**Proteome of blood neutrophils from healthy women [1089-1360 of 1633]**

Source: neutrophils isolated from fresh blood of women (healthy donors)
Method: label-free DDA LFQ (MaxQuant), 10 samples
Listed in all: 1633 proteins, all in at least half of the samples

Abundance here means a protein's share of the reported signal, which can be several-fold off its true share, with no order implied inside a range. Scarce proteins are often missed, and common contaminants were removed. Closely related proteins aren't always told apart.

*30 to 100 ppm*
gene,name
A2M,Alpha-2-macroglobulin
AARS1,"Alanine--tRNA ligase, cytoplasmic"
ACADM,"Medium-chain specific acyl-CoA dehydrogenase, mitochondrial"
ACAT2,"Acetyl-CoA acetyltransferase, cytosolic"
ACO2,"Aconitate hydratase, mitochondrial"
ACTL6A,Actin-like protein 6A
ADA,Adenosine deaminase
ADA2,Adenosine deaminase 2
ADAR,Double-stranded RNA-specific adenosine deaminase
ADPGK,ADP-dependent glucokinase
ADSL,Adenylosuccinate lyase
AGA,N(4)-(beta-N-acetylglucosaminyl)-L-asparaginase
ALDH16A1,Aldehyde dehydrogenase family 16 member A1
ALDH4A1,"Delta-1-pyrroline-5-carboxylate dehydrogenase, mitochondrial"
AMPD2,AMP deaminase 2
ANTXR2,Anthrax toxin receptor 2
AP2A2,AP-2 complex subunit alpha-2
API5,Apoptosis inhibitor 5
ASAP1,"Arf-GAP with SH3 domain, ANK repeat and PH domain-containing protein 1"
ATIC,Bifunctional purine biosynthesis protein ATIC
ATP11B,Phospholipid-transporting ATPase IF
ATP1B3,Sodium/potassium-transporting ATPase subunit beta-3
ATP5PD,"ATP synthase peripheral stalk subunit d, mitochondrial"
BOLA2,BolA-like protein 2
BUB3,Mitotic checkpoint protein BUB3
CARD8,Caspase recruitment domain-containing protein 8
CARHSP1,Calcium-regulated heat-stable protein 1
CARS1,"Cysteine--tRNA ligase, cytoplasmic"
CASP1,Caspase-1
CBR1,Carbonyl reductase [NADPH] 1
CCDC93,Coiled-coil domain-containing protein 93
CDV3,Protein CDV3 homolog
CFH,Complement factor H
CHCHD3,MICOS complex subunit MIC19
CHORDC1,Cysteine and histidine-rich domain-containing protein 1
CLEC4E,C-type lectin domain family 4 member E
COASY,Bifunctional coenzyme A synthase
COMT,Catechol O-methyltransferase
COPS2,COP9 signalosome complex subunit 2
COPS5,COP9 signalosome complex subunit 5
COPS6,COP9 signalosome complex subunit 6
CRYBG1,Beta/gamma crystallin domain-containing protein 1
CTSB,Cathepsin B
CYB5R3,NADH-cytochrome b5 reductase 3
CYTH1,Cytohesin-1
DDB1,DNA damage-binding protein 1
DDX6,Probable ATP-dependent RNA helicase DDX6
DERA,Deoxyribose-phosphate aldolase
DHX15,ATP-dependent RNA helicase DHX15
DNAJB11,DnaJ homolog subfamily B member 11
DNAJC3,DnaJ homolog subfamily C member 3
DOCK11,Dedicator of cytokinesis protein 11
DSTN,Destrin
EEA1,Early endosome antigen 1
EFTUD2,116 kDa U5 small nuclear ribonucleoprotein component
EIF3L,Eukaryotic translation initiation factor 3 subunit L
EIF4B,Eukaryotic translation initiation factor 4B
EIF4E,Eukaryotic translation initiation factor 4E
EIF4G2,Eukaryotic translation initiation factor 4 gamma 2
ERAP1,Endoplasmic reticulum aminopeptidase 1
ESYT1,Extended synaptotagmin-1
ETF1,Eukaryotic peptide chain release factor subunit 1
ETFA,"Electron transfer flavoprotein subunit alpha, mitochondrial"
FCER1G,High affinity immunoglobulin epsilon receptor subunit gamma
FGL2,Fibroleukin
GALK1,Galactokinase
GC,Vitamin D-binding protein
GLUD1/GLUD2,"Glutamate dehydrogenase 1, mitochondrial"
GMPR2,GMP reductase 2
GPX1,Glutathione peroxidase 1
GSPT1/GSPT2,Eukaryotic peptide chain release factor GTP-binding subunit ERF3A
H6PD,GDH/6PGL endoplasmic bifunctional protein
HAGH,"Hydroxyacylglutathione hydrolase, mitochondrial"
HARS1,"Histidine--tRNA ligase, cytoplasmic"
HCFC1,Host cell factor 1
HDAC1,Histone deacetylase 1
HEBP1,Heme-binding protein 1
HEXB,Beta-hexosaminidase subunit beta
HGS,Hepatocyte growth factor-regulated tyrosine kinase substrate
HIP1,Huntingtin-interacting protein 1
HM13,Signal peptide peptidase
HMOX2,Heme oxygenase 2
HOOK3,Protein Hook homolog 3
HSDL2,Hydroxysteroid dehydrogenase-like protein 2
IGHM,Immunoglobulin heavy constant mu
IMPA2,Inositol monophosphatase 2
LANCL1,Glutathione S-transferase LANCL1
LCP2,Lymphocyte cytosolic protein 2
LILRA2,Leukocyte immunoglobulin-like receptor subfamily A member 2
LIMD2,LIM domain-containing protein 2
LRRK2,Leucine-rich repeat serine/threonine-protein kinase 2
M6PR,Cation-dependent mannose-6-phosphate receptor
MANF,Mesencephalic astrocyte-derived neurotrophic factor
MAPK3,Mitogen-activated protein kinase 3
MAT2A,S-adenosylmethionine synthase isoform type-2
MCTS1,Malignant T-cell-amplified sequence 1
MGLL,Monoglyceride lipase
MLKL,Mixed lineage kinase domain-like protein
MMP25,Matrix metalloproteinase-25
MPST,3-mercaptopyruvate sulfurtransferase
MTA2,Metastasis-associated protein MTA2
MYO9B,Unconventional myosin-IXb
NADSYN1,Glutamine-dependent NAD(+) synthetase
NAP1L1,Nucleosome assembly protein 1-like 1
NEK9,Serine/threonine-protein kinase Nek9
NUCB1,Nucleobindin-1
NUCB2,Nucleobindin-2
NUDT5,ADP-sugar pyrophosphatase
NUP93,Nuclear pore complex protein Nup93
PABPC1/PABPC3,Polyadenylate-binding protein 1
PARVG,Gamma-parvin
PAXX,Protein PAXX
PCYOX1,Prenylcysteine oxidase 1
PDS5B,Sister chromatid cohesion protein PDS5 homolog B
PFKFB4,"6-phosphofructo-2-kinase/fructose-2,6-bisphosphatase 4"
PGP,Glycerol-3-phosphate phosphatase
PHB1,Prohibitin 1
PHKB,Phosphorylase b kinase regulatory subunit beta
PITPNA,Phosphatidylinositol transfer protein alpha isoform
PITPNB,Phosphatidylinositol transfer protein beta isoform
PLD1,Phospholipase D1
PMM2,Phosphomannomutase 2
POR,NADPH--cytochrome P450 reductase
PPA1,Inorganic pyrophosphatase
PPID,Peptidyl-prolyl cis-trans isomerase D
PPIL1,Peptidyl-prolyl cis-trans isomerase-like 1
PPM1A,Protein phosphatase 1A
PPP1R7,Protein phosphatase 1 regulatory subunit 7
PRKAG1,5'-AMP-activated protein kinase subunit gamma-1
PRPF8,Pre-mRNA-processing-splicing factor 8
PRPSAP1,Phosphoribosyl pyrophosphate synthase-associated protein 1
PSAP,Prosaposin
PSMB3,Proteasome subunit beta type-3
PSMB5,Proteasome subunit beta type-5
PSMC3,26S proteasome regulatory subunit 6A
PSMD1,26S proteasome non-ATPase regulatory subunit 1
PSMD13,26S proteasome non-ATPase regulatory subunit 13
PSMD7,26S proteasome non-ATPase regulatory subunit 7
PTPN1,Tyrosine-protein phosphatase non-receptor type 1
PTPN7,Tyrosine-protein phosphatase non-receptor type 7
PYGB,"Glycogen phosphorylase, brain form"
QARS1,Glutamine--tRNA ligase
RAB33B,Ras-related protein Rab-33B
RARS1,"Arginine--tRNA ligase, cytoplasmic"
RASGRP2,RAS guanyl-releasing protein 2
RBBP4,Histone-binding protein RBBP4
RBM14,RNA-binding protein 14
RBM25,RNA-binding protein 25
RCC1,Regulator of chromosome condensation
RGS19,Regulator of G-protein signaling 19
RPL15,Large ribosomal subunit protein eL15
RPL18,Large ribosomal subunit protein eL18
RPL18A,Large ribosomal subunit protein eL20
RPL27,Large ribosomal subunit protein eL27
RPL34,Large ribosomal subunit protein eL34
RPS13,Small ribosomal subunit protein uS15
RPS21,Small ribosomal subunit protein eS21
RPS8,Small ribosomal subunit protein eS8
RRAGA,Ras-related GTP-binding protein A
RUFY1,RUN and FYVE domain-containing protein 1
RUVBL1,RuvB-like 1
RUVBL2,RuvB-like 2
SAFB,Scaffold attachment factor B1
SDHA,"Succinate dehydrogenase [ubiquinone] flavoprotein subunit, mitochondrial"
SF3A2,Splicing factor 3A subunit 2
SH3KBP1,SH3 domain-containing kinase-binding protein 1
SIPA1,Signal-induced proliferation-associated protein 1
SIRPB1,Signal-regulatory protein beta-1
SLC25A11,Mitochondrial 2-oxoglutarate/malate carrier protein
SLC25A20,Mitochondrial carnitine/acylcarnitine carrier protein
SMARCA5,SWI/SNF-related matrix-associated actin-dependent regulator of chromatin subfamily A member 5
SNRPF,Small nuclear ribonucleoprotein F
SNU13,NHP2-like protein 1
SNX2,Sorting nexin-2
SNX5,Sorting nexin-5
SNX6,Sorting nexin-6
SRP68,Signal recognition particle subunit SRP68
SRSF4,Serine/arginine-rich splicing factor 4
SSBP1,"Single-stranded DNA-binding protein, mitochondrial"
SSRP1,FACT complex subunit SSRP1
STAG2,Cohesin subunit SA-2
STAT1,Signal transducer and activator of transcription 1-alpha/beta
STBD1,Starch-binding domain-containing protein 1
STK26,Serine/threonine-protein kinase 26
STK38,Serine/threonine-protein kinase 38
STRAP,Serine-threonine kinase receptor-associated protein
STX11,Syntaxin-11
SVIL,Supervillin
SYTL1,Synaptotagmin-like protein 1
TARS1,"Threonine--tRNA ligase 1, cytoplasmic"
TBK1,Serine/threonine-protein kinase TBK1
TM9SF2,Transmembrane 9 superfamily member 2
TNFAIP8L2,Tumor necrosis factor alpha-induced protein 8-like protein 2
TNPO1,Transportin-1
TNPO3,Transportin-3
TOP2B,DNA topoisomerase 2-beta
TOR1A,Torsin-1A
TPD52L2,Tumor protein D54
TRA2B,Transformer-2 protein homolog beta
TRIM21,E3 ubiquitin-protein ligase TRIM21
TRIM28,Transcription intermediary factor 1-beta
TTR,Transthyretin
U2AF1,Splicing factor U2AF 35 kDa subunit
UBE2I,SUMO-conjugating enzyme UBC9
UBE2V1,Ubiquitin-conjugating enzyme E2 variant 1
UBL5,Ubiquitin-like protein 5
UBR4,E3 ubiquitin-protein ligase UBR4
UQCRB,Cytochrome b-c1 complex subunit 7
UQCRC1,"Cytochrome b-c1 complex subunit 1, mitochondrial"
USP9X,Ubiquitin carboxyl-terminal hydrolase 9X
VARS1,Valine--tRNA ligase
VBP1,Prefoldin subunit 3
VPS4A,Vacuolar protein sorting-associated protein 4A
WASF2,Actin-binding protein WASF2
WIPF1,WAS/WASL-interacting protein family member 1
YARS1,"Tyrosine--tRNA ligase, cytoplasmic"
YBX1,Y-box-binding protein 1

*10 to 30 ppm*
gene name,protein name
A1BG,Alpha-1B-glycoprotein
ACSL4,Long-chain-fatty-acid--CoA ligase 4
AIFM1,"Apoptosis-inducing factor 1, mitochondrial"
ATP5PO,"ATP synthase peripheral stalk subunit OSCP, mitochondrial"
ATP8A1,Phospholipid-transporting ATPase IA
BZW2,eIF5-mimic protein 1
CA2,Carbonic anhydrase 2
CASP3,Caspase-3
CEMIP2,Cell surface hyaluronidase CEMIP2
CLEC5A,C-type lectin domain family 5 member A
CUL4B,Cullin-4B
DCTN2,Dynactin subunit 2
DUSP23,Dual specificity protein phosphatase 23
EIF2AK2,"Interferon-induced, double-stranded RNA-activated protein kinase"
EIF3H,Eukaryotic translation initiation factor 3 subunit H
ELAVL1,ELAV-like protein 1
F2,Prothrombin
GLRX3,Glutaredoxin-3
HYOU1,Hypoxia up-regulated protein 1
ITIH4,Inter-alpha-trypsin inhibitor heavy chain H4
JUP,Junction plakoglobin
LRRFIP2,Leucine-rich repeat flightless-interacting protein 2
MARK2,Serine/threonine-protein kinase MARK2
MARS1,"Methionine--tRNA ligase, cytoplasmic"
MEMO1,Protein MEMO1
NAE1,NEDD8-activating enzyme E1 regulatory subunit
NIT1,Deaminated glutathione amidase
NMT1,Glycylpeptide N-tetradecanoyltransferase 1
PDHB,"Pyruvate dehydrogenase E1 component subunit beta, mitochondrial"
PICALM,Phosphatidylinositol-binding clathrin assembly protein
PIP4P2,"Type 2 phosphatidylinositol 4,5-bisphosphate 4-phosphatase"
PPM1F,Protein phosphatase 1F
PPP3R1,Calcineurin subunit B type 1
PPP6R1,Serine/threonine-protein phosphatase 6 regulatory subunit 1
PSMD8,26S proteasome non-ATPase regulatory subunit 8
PUF60,Poly(U)-binding-splicing factor PUF60
RAB4B,Ras-related protein Rab-4B
RASGRP4,RAS guanyl-releasing protein 4
REL,Proto-oncogene c-Rel
ROCK2,Rho-associated protein kinase 2
RPL23A,Large ribosomal subunit protein uL23
RPL30,Large ribosomal subunit protein eL30
SERBP1,SERPINE1 mRNA-binding protein 1
SF3B1,Splicing factor 3B subunit 1
SH3BP1/BARGIN,SH3 domain-binding protein 1
SNRNP200,U5 small nuclear ribonucleoprotein 200 kDa helicase
STT3A,Dolichyl-diphosphooligosaccharide--protein glycosyltransferase subunit STT3A
STXBP5,Syntaxin-binding protein 5
TAPBP,Tapasin
TBXAS1,Thromboxane-A synthase
TP53I3,Quinone oxidoreductase PIG3
TRAPPC5,Trafficking protein particle complex subunit 5
UPF1,Regulator of nonsense transcripts 1
VPS16,Vacuolar protein sorting-associated protein 16 homolog
ZC3HAV1,Zinc finger CCCH-type antiviral protein 1